## Farnesyl diphosphate synthase (FDPS) in Oryctolagus cuniculus

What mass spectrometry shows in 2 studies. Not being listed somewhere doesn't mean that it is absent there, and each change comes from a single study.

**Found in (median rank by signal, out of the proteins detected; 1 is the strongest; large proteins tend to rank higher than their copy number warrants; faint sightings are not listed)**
* liver [rank 280 of 1100 (1 study)]
* liver (Oryctolagus cuniculus with Rabbit haemorrhagic disease virus) [rank 320 of 1200 (1 study)]
* heart left ventricle [rank 2800 of 4300 (1 study)]